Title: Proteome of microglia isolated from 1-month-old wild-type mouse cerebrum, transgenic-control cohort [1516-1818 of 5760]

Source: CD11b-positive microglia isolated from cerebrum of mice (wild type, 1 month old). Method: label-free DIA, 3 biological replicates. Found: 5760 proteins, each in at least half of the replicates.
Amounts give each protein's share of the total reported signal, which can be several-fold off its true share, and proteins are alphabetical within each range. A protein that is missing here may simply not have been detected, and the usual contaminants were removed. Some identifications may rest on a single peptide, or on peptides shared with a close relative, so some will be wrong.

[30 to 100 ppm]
4-aminobutyrate aminotransferase, mitochondrial (Abat) [P61922]; ATP-dependent translocase ABCB1 (Abcb1a) [P21447]; Protein ABHD15 (Abhd15) [Q5F2F2]; Abl interactor 1 (Abi1) [Q8CBW3]; Complex I assembly factor ACAD9, mitochondrial (Acad9) [Q8JZN5]; Medium-chain acyl-CoA ligase ACSF2, mitochondrial (Acsf2) [Q8VCW8]; Long-chain-fatty-acid--CoA ligase 1 (Acsl1) [P41216]; Actin, aortic smooth muscle (Acta2) [P62737]; Beta-centractin (Actr1b) [Q8R5C5]; Adenylosuccinate lyase (Adsl) [P54822]; Adenylosuccinate synthetase isozyme 1 (Adss1) [P28650]; Apoptosis-inducing factor 1, mitochondrial (Aifm1) [Q9Z0X1]; AH receptor-interacting protein (Aip) [O08915]; Polyunsaturated fatty acid 5-lipoxygenase (Alox5) [P48999]; Ankyrin repeat domain-containing protein 13A (Ankrd13a) [Q80UP5].
Methylthioribulose-1-phosphate dehydratase (Apip) [Q9WVQ5]; MICOS complex subunit Mic26 (Apoo) [Q9DCZ4]; Adenine phosphoribosyltransferase (Aprt) [P08030]; ADP-ribosylation factor 6 (Arf6) [P62331]; E3 ubiquitin-protein ligase ARIH1 (Arih1) [Q9Z1K5]; ADP-ribosylation factor-like protein 1 (Arl1) [P61211]; ADP-ribosylation factor-like protein 3 (Arl3) [Q9WUL7]; Ubiquitin-like modifier-activating enzyme ATG7 (Atg7) [Q9D906]; V-type proton ATPase 116 kDa subunit a 1 (Atp6v0a1) [Q9Z1G4]; V-type proton ATPase 16 kDa proteolipid subunit c (Atp6v0c) [P63082]; Ataxin-10 (Atxn10) [P28658]; Methylglutaconyl-CoA hydratase, mitochondrial (Auh) [Q9JLZ3]; BPTF-associated chromatin complex component 1 (Bacc1) [Q9DCT6]; BAG family molecular chaperone regulator 1 (Bag1) [Q60739]; Barrier-to-autointegration factor (Banf1) [O54962].
Branched-chain alpha-ketoacid dehydrogenase kinase (Bckdk) [O55028]; D-beta-hydroxybutyrate dehydrogenase, mitochondrial (Bdh1) [Q80XN0]; Lys-63-specific deubiquitinase BRCC36 (Brcc3) [P46737]; BRO1 domain-containing protein BROX (Brox) [Q8K2Q7]; Transcription factor BTF3 (Btf3) [Q64152]; Tyrosine-protein kinase BTK (Btk) [P35991]; Complement C1q subcomponent subunit C (C1qc) [Q02105]; Caspase recruitment domain-containing protein 9 (Card9) [A2AIV8]; Caspase-1 (Casp1) [P29452]; Hematopoietic progenitor cell antigen CD34 (Cd34) [Q64314]; Cyclin-dependent kinase 6 (Cdk6) [Q64261]; Charged multivesicular body protein 1a (Chmp1a) [Q921W0]; Cysteine and histidine-rich domain-containing protein 1 (Chordc1) [Q9D1P4]; Calsyntenin-1 (Clstn1) [Q9EPL2]; COMM domain-containing protein 1 (Commd1) [Q8K4M5].
COMM domain-containing protein 5 (Commd5) [Q8R395]; COMM domain-containing protein 6 (Commd6) [Q3V4B5]; COMM domain-containing protein 8 (Commd8) [Q9CZG3]; Coatomer subunit epsilon (Cope) [O89079]; Coatomer subunit gamma-1 (Copg1) [Q9QZE5]; COP9 signalosome complex subunit 8 (Cops8) [Q8VBV7]; Complement component receptor 1-like protein (Cr1l) [Q64735]; Quinone oxidoreductase-like protein 2 (Cryzl2) [Q3UNZ8]; Casein kinase II subunit beta (Csnk2b) [P67871]; C-terminal-binding protein 1 (Ctbp1) [O88712]; NADH-cytochrome b5 reductase 3 (Cyb5r3) [Q9DCN2]; Cytohesin-4 (Cyth4) [Q80YW0]; DAZ-associated protein 1 (Dazap1) [Q9JII5]; Dynactin subunit 1 (Dctn1) [O08788]; Dynactin subunit 4 (Dctn4) [Q8CBY8].
Derlin-1 (Derl1) [Q99J56]; Deoxyguanosine kinase, mitochondrial (Dguok) [Q9QX60]; Protein diaphanous homolog 2 (Diaph2) [O70566]; DnaJ homolog subfamily A member 1 (Dnaja1) [P63037]; DnaJ homolog subfamily A member 2 (Dnaja2) [Q9QYJ0]; DnaJ homolog subfamily B member 11 (Dnajb11) [Q99KV1]; Dedicator of cytokinesis protein 4 (Dock4) [P59764]; Docking protein 1 (Dok1) [P97465]; Dihydropyrimidinase-related protein 3 (Dpysl3) [Q62188]; Proteasome adapter and scaffold protein ECM29 (Ecpas) [Q6PDI5]; Endothelial differentiation-related factor 1 (Edf1) [Q9JMG1]; 116 kDa U5 small nuclear ribonucleoprotein component (Eftud2) [O08810]; Eukaryotic translation initiation factor 1A, X-chromosomal (Eif1ax) [Q8BMJ3]; Eukaryotic translation initiation factor 3 subunit H (Eif3h) [Q91WK2]; Eukaryotic translation initiation factor 3 subunit I (Eif3i) [Q9QZD9].
Eukaryotic initiation factor 4A-II (Eif4a2) [P10630]; Eukaryotic translation initiation factor 4 gamma 1 (Eif4g1) [Q6NZJ6]; Eukaryotic translation initiation factor 4 gamma 2 (Eif4g2) [Q62448]; ER membrane protein complex subunit 1 (Emc1) [Q8C7X2]; ER membrane protein complex subunit 6 (Emc6) [Q9CQW0]; Echinoderm microtubule-associated protein-like 4 (Eml4) [Q3UMY5]; Enolase-phosphatase E1 (Enoph1) [Q8BGB7]; Epoxide hydrolase 1 (Ephx1) [Q9D379]; Epidermal growth factor receptor substrate 15 (Eps15) [P42567]; Erbin (Erbin) [Q80TH2]; ERC protein 2 (Erc2) [Q6PH08]; Extended synaptotagmin-1 (Esyt1) [Q3U7R1]; Persulfide dioxygenase ETHE1, mitochondrial (Ethe1) [Q9DCM0]; Exocyst complex component 3 (Exoc3) [Q6KAR6]; Exocyst complex component 7 (Exoc7) [O35250].
Fatty-acid amide hydrolase 1 (Faah) [O08914]; Fatty acid-binding protein 5 (Fabp5) [Q05816]; FAS-associated factor 2 (Faf2) [Q3TDN2]; Protein FAM91A1 (Fam91a1) [Q3UVG3]; Protein FAM98B (Fam98b) [Q80VD1]; Fatty acid synthase (Fasn) [P19096]; F-box/LRR-repeat protein 14 (Fbxl14) [Q8BID8]; Ferrochelatase, mitochondrial (Fech) [P22315]; Bis(5'-adenosyl)-triphosphatase (Fhit) [O89106]; Peptidyl-prolyl cis-trans isomerase FKBP5 (Fkbp5) [Q64378]; Protein farnesyltransferase/geranylgeranyltransferase type-1 subunit alpha (Fnta) [Q61239]; Glutamine amidotransferase-like class 1 domain-containing protein 3, mitochondrial (Gatd3) [Q9D172]; Glutaryl-CoA dehydrogenase, mitochondrial (Gcdh) [Q60759]; Glutamate--cysteine ligase catalytic subunit (Gclc) [P97494]; GDP-L-fucose synthase (Gfus) [P23591].
Beta-galactosidase (Glb1) [P23780]; Glutaredoxin-1 (Glrx) [Q9QUH0]; Glutamine synthetase (Glul) [P15105]; GMP synthase [glutamine-hydrolyzing] (Gmps) [Q3THK7]; Glycerol-3-phosphate dehydrogenase, mitochondrial (Gpd2) [Q64521]; Neuronal membrane glycoprotein M6-b (Gpm6b) [P35803]; COP9 signalosome complex subunit 1 (Gps1) [Q99LD4]; GrpE protein homolog 1, mitochondrial (Grpel1) [Q99LP6]; Beta-glucuronidase (Gusb) [P12265]; Histone H1.0 (H1-0) [P10922]; Histone H2A.Z (H2az1/H2az2) [P0C0S6]; Hydroxyacylglutathione hydrolase, mitochondrial (Hagh) [Q99KB8]; Hypermethylated in cancer 2 protein (Hic2) [Q9JLZ6]; Neuron-specific calcium-binding protein hippocalcin (Hpca) [P84075]; HCLS1-binding protein 3 (Hs1bp3) [Q3TC93].
Inactive hydroxysteroid dehydrogenase-like protein 1 (Hsdl1) [Q8BTX9]; Serine protease HTRA2, mitochondrial (Htra2) [Q9JIY5]; Voltage-gated hydrogen channel 1 (Hvcn1) [Q3U2S8]; Isoamyl acetate-hydrolyzing esterase 1 homolog (Iah1) [Q9DB29]; Iduronate 2-sulfatase (Ids) [Q08890]; Immunoglobulin-binding protein 1 (Igbp1) [Q61249]; Interleukin enhancer-binding factor 2 (Ilf2) [Q9CXY6]; Importin-7 (Ipo7) [Q9EPL8]; Isochorismatase domain-containing protein 2A (Isoc2a) [P85094]; IST1 homolog (Ist1) [Q9CX00]; Integral membrane protein 2B (Itm2b) [O89051]; Lysine--tRNA ligase (Kars1) [Q99MN1]; Importin subunit alpha-3 (Kpna4) [O35343]; GTPase KRas (Kras) [P32883]; Ragulator complex protein LAMTOR1 (Lamtor1) [Q9CQ22].
Lipid droplet-associated hydrolase (Ldah) [Q8BVA5]; Mitochondrial proton/calcium exchanger protein (Letm1) [Q9Z2I0]; Galectin-3-binding protein (Lgals3bp) [Q07797]; Lysosomal acid lipase/cholesteryl ester hydrolase (Lipa) [Q9Z0M5]; Hormone-sensitive lipase (Lipe) [P54310]; Lamin-B1 (Lmnb1) [P14733]; Leucyl-cystinyl aminopeptidase (Lnpep) [Q8C129]; Leucine-rich repeat and calponin homology domain-containing protein 1 (Lrch1) [P62046]; Leucine-rich repeat and calponin homology domain-containing protein 4 (Lrch4) [Q921G6]; Alpha-2-macroglobulin receptor-associated protein (Lrpap1) [P55302]; Latexin (Lxn) [P70202]; Protein LZIC (Lzic) [Q8K3C3]; Microtubule-actin cross-linking factor 1, isoforms 1/2/3/4 (Macf1) [Q9QXZ0]; Amine oxidase [flavin-containing] A (Maoa) [Q64133]; Dual specificity mitogen-activated protein kinase kinase 2 (Map2k2) [Q63932].
Methionine--tRNA ligase, cytoplasmic (Mars1) [Q68FL6]; NAD-dependent malic enzyme, mitochondrial (Me2) [Q99KE1]; Methionine aminopeptidase 2 (Metap2) [O08663]; MAP kinase-interacting serine/threonine-protein kinase 1 (Mknk1) [O08605]; Methylmalonic aciduria type A homolog, mitochondrial (Mmaa) [Q8C7H1]; Methionine-R-sulfoxide reductase B2, mitochondrial (Msrb2) [Q78J03]; NADH-ubiquinone oxidoreductase chain 1 (Mtnd1) [P03888]; NADH-ubiquinone oxidoreductase chain 4 (Mtnd4) [P03911]; Metaxin-1 (Mtx1) [P47802]; Myeloid-derived growth factor (Mydgf) [Q9CPT4]; Myosin regulatory light polypeptide 9 (Myl9) [Q9CQ19]; Unconventional myosin-If (Myo1f) [P70248]; Nascent polypeptide-associated complex subunit alpha, muscle-specific form (Naca) [P70670]; NEDD8-activating enzyme E1 regulatory subunit (Nae1) [Q8VBW6]; BOS complex subunit NCLN (Ncln) [Q8VCM8].
Nicastrin (Ncstn) [P57716]; Protein NDRG2 (Ndrg2) [Q9QYG0]; Protein NDRG3 (Ndrg3) [Q9QYF9]; NADH dehydrogenase [ubiquinone] 1 alpha subcomplex subunit 5 (Ndufa5) [Q9CPP6]; NADH dehydrogenase [ubiquinone] 1 alpha subcomplex subunit 6 (Ndufa6) [Q9CQZ5]; NADH dehydrogenase [ubiquinone] 1 alpha subcomplex subunit 9, mitochondrial (Ndufa9) [Q9DC69]; NADH dehydrogenase [ubiquinone] 1 beta subcomplex subunit 2, mitochondrial (Ndufb2) [Q9CPU2]; NADH dehydrogenase [ubiquinone] 1 beta subcomplex subunit 6 (Ndufb6) [Q3UIU2]; NADH dehydrogenase [ubiquinone] 1 beta subcomplex subunit 7 (Ndufb7) [Q9CR61]; E3 ubiquitin-protein ligase NEDD4-like (Nedd4l) [Q8CFI0]; Neurofilament medium polypeptide (Nefm) [P08553]; Nuclear factor NF-kappa-B p105 subunit (Nfkb1) [P25799]; Glycylpeptide N-tetradecanoyltransferase 1 (Nmt1) [O70310]; BOS complex subunit NOMO1 (Nomo1) [Q6GQT9]; Nucleolar protein 58 (Nop58) [Q6DFW4].
NPC1-like intracellular cholesterol transporter 1 (Npc1l1) [Q6T3U4]; Nardilysin (Nrdc) [Q8BHG1]; Uridine diphosphate glucose pyrophosphatase NUDT14 (Nudt14) [Q9D142]; Oligophrenin-1 (Ophn1) [Q99J31]; 3-oxoacyl-[acyl-carrier-protein] synthase, mitochondrial (Oxsm) [Q9D404]; Polyadenylate-binding protein 2 (Pabpn1) [Q8CCS6]; Polyadenylate-binding protein-interacting protein 1 (Paip1) [Q8VE62]; Peptidyl-glycine alpha-amidating monooxygenase (Pam) [P97467]; PEST proteolytic signal-containing nuclear protein (Pcnp) [Q6P8I4]; Phosducin-like protein 3 (Pdcl3) [Q8BVF2]; cGMP-inhibited 3',5'-cyclic phosphodiesterase 3B (Pde3b) [Q61409]; Pescadillo homolog (Pes1) [Q9EQ61]; Phosphoribosylformylglycinamidine synthase (Pfas) [Q5SUR0]; Prefoldin subunit 6 (Pfdn6) [Q03958]; Geranylgeranyl transferase type-1 subunit beta (Pggt1b) [Q8BUY9].
Membrane-associated progesterone receptor component 2 (Pgrmc2) [Q80UU9]; Cytosolic phospholipase A2 (Pla2g4a) [P47713]; Phospholipase D1 (Pld1) [Q9Z280]; Phospholipid scramblase 3 (Plscr3) [Q9JIZ9]; Bifunctional polynucleotide phosphatase/kinase (Pnkp) [Q9JLV6]; Serum paraoxonase/arylesterase 2 (Pon2) [Q62086]; Inorganic pyrophosphatase 2, mitochondrial (Ppa2) [Q91VM9]; Peptidyl-prolyl cis-trans isomerase H (Ppih) [Q9D868]; Protein phosphatase 1H (Ppm1h) [Q3UYC0]; Phosphatidylinositol 3,4,5-trisphosphate-dependent Rac exchanger 1 protein (Prex1) [Q69ZK0]; 5'-AMP-activated protein kinase catalytic subunit alpha-1 (Prkaa1) [Q5EG47]; 5'-AMP-activated protein kinase subunit gamma-1 (Prkag1) [O54950]; Protein kinase C alpha type (Prkca) [P20444]; Phosphoribosyl pyrophosphate synthase-associated protein 1 (Prpsap1) [Q9D0M1]; 26S proteasome non-ATPase regulatory subunit 7 (Psmd7) [P26516].
26S proteasome non-ATPase regulatory subunit 9 (Psmd9) [Q9CR00]; Paraspeckle component 1 (Pspc1) [Q8R326]; Polypyrimidine tract-binding protein 3 (Ptbp3) [Q8BHD7]; Receptor-type tyrosine-protein phosphatase eta (Ptprj) [Q64455]; Pyrroline-5-carboxylate reductase 2 (Pycr2) [Q922Q4]; Ras-related protein Rab-31 (Rab31) [Q921E2]; Ras-related protein Rab-9B (Rab9b) [Q8BHH2]; Rab GTPase-binding effector protein 1 (Rabep1) [O35551]; Geranylgeranyl transferase type-2 subunit alpha (Rabggta) [Q9JHK4]; mRNA export factor (Rae1) [Q8C570]; RNA-binding protein Raly (Raly) [Q64012]; Ribonucleoprotein PTB-binding 1 (Raver1) [Q9CW46]; RNA-binding protein 39 (Rbm39) [Q8VH51]; RNA-binding protein 8A (Rbm8a) [Q9CWZ3]; CapZ-interacting protein (Rcsd1) [Q3UZA1].
Transcription factor p65 (Rela) [Q04207]; Rho-related GTP-binding protein RhoC (Rhoc) [Q62159]; Mitochondrial Rho GTPase 1 (Rhot1) [Q8BG51]; Regulator of microtubule dynamics protein 1 (Rmdn1) [Q9DCV4]; Large ribosomal subunit protein eL20 (Rpl18a) [P62717]; Large ribosomal subunit protein uL3 (Rpl3) [P27659]; Large ribosomal subunit protein eL30 (Rpl30) [P62889]; Large ribosomal subunit protein eL32 (Rpl32) [P62911]; Large ribosomal subunit protein eL34 (Rpl34) [Q9D1R9]; Large ribosomal subunit protein eL42 (Rpl36a) [P83882]; Large ribosomal subunit protein eL8 (Rpl7a) [P12970]; Regulation of nuclear pre-mRNA domain-containing protein 1B (Rprd1b) [Q9CSU0]; Ribosomal protein S6 kinase alpha-5 (Rps6ka5) [Q8C050]; Ras-related GTP-binding protein C (Rragc) [Q99K70]; Ras-related protein R-Ras2 (Rras2) [P62071].
RUN and FYVE domain-containing protein 1 (Rufy1) [Q8BIJ7]; Protein S100-A8 (S100a8) [P27005]; Secretory carrier-associated membrane protein 4 (Scamp4) [Q9JKV5]; Saccharopine dehydrogenase-like oxidoreductase (Sccpdh) [Q8R127]; Protein scribble homolog (Scrib) [Q80U72]; Secernin-3 (Scrn3) [Q3TMH2]; Protein SEC13 homolog (Sec13) [Q9D1M0]; Protein transport protein Sec61 subunit alpha isoform 1 (Sec61a1) [P61620]; Protein transport protein Sec61 subunit beta (Sec61b) [Q9CQS8]; Septin-6 (Septin6) [Q9R1T4]; Splicing factor 3A subunit 3 (Sf3a3) [Q9D554]; Splicing factor 3B subunit 5 (Sf3b5) [Q923D4]; Endophilin-B2 (Sh3glb2) [Q8R3V5]; Tyrosine-protein phosphatase non-receptor type substrate 1 (Sirpa) [P97797]; Sodium- and chloride-dependent GABA transporter 3 (Slc6a11) [P31650].
Solute carrier organic anion transporter family member 2B1 (Slco2b1) [Q8BXB6]; Structural maintenance of chromosomes protein 1A (Smc1a) [Q9CU62]; Synaptosomal-associated protein 23 (Snap23) [O09044]; Vacuolar-sorting protein SNF8 (Snf8) [Q9CZ28]; U2 small nuclear ribonucleoprotein A' (Snrpa1) [P57784]; Sortilin (Sort1) [Q6PHU5]; Proto-oncogene tyrosine-protein kinase Src (Src) [P05480]; Signal recognition particle subunit SRP68 (Srp68) [Q8BMA6]; Serine/arginine-rich splicing factor 1 (Srsf1) [Q6PDM2]; Serine/arginine-rich splicing factor 7 (Srsf7) [Q8BL97]; Serine/arginine-rich splicing factor 9 (Srsf9) [Q9D0B0]; Single-stranded DNA-binding protein, mitochondrial (Ssbp1) [Q9CYR0]; Signal transducer and transcription activator 6 (Stat6) [P52633]; Syntaxin-12 (Stx12) [Q9ER00]; Syntaxin-binding protein 2 (Stxbp2) [Q64324].
Syntaxin-binding protein 3 (Stxbp3) [Q60770]; Tyrosine-protein kinase SYK (Syk) [P48025]; TBC1 domain family member 17 (Tbc1d17) [Q8BYH7]; TBC1 domain family member 9B (Tbc1d9b) [Q5SVR0]; Nucleolysin TIAR (Tial1) [P70318]; Mitochondrial import inner membrane translocase subunit TIM44 (Timm44) [O35857]; Mitochondrial import inner membrane translocase subunit TIM50 (Timm50) [Q9D880]; Talin-2 (Tln2) [Q71LX4]; Toll-like receptor 13 (Tlr13) [Q6R5N8]; Toll-like receptor 3 (Tlr3) [Q99MB1]; Toll-like receptor 9 (Tlr9) [Q9EQU3]; Transmembrane 9 superfamily member 2 (Tm9sf2) [P58021]; Transmembrane emp24 domain-containing protein 2 (Tmed2) [Q9R0Q3]; Transmembrane protein 65 (Tmem65) [Q4VAE3]; Tropomodulin-3 (Tmod3) [Q9JHJ0].
Toll-interacting protein (Tollip) [Q9QZ06]; Trafficking protein particle complex subunit 1 (Trappc1) [Q5NCF2]; Trafficking protein particle complex subunit 4 (Trappc4) [Q9ES56]; Tetratricopeptide repeat protein 38 (Ttc38) [A3KMP2]; Thioredoxin domain-containing protein 5 (Txndc5) [Q91W90]; Ubiquitin-conjugating enzyme E2 variant 2 (Ube2v2) [Q9D2M8]; Ubinuclein-1 (Ubn1) [Q4G0F8]; Ubiquilin-2 (Ubqln2) [Q9QZM0]; E3 UFM1-protein ligase 1 (Ufl1) [Q8CCJ3]; Ubiquitin carboxyl-terminal hydrolase 24 (Usp24) [B1AY13]; Ubiquitin carboxyl-terminal hydrolase 39 (Usp39) [Q3TIX9]; Vacuolar protein sorting-associated protein 11 homolog (Vps11) [Q91W86]; Vacuolar protein sorting-associated protein 18 homolog (Vps18) [Q8R307]; Vacuolar protein sorting-associated protein 28 homolog (Vps28) [Q9D1C8]; WASH complex subunit 1 (Washc1) [Q8VDD8].
WASH complex subunit 4 (Washc4) [Q3UMB9]; Y-box-binding protein 1 (Ybx1) [P62960]; Zyxin (Zyx) [Q62523].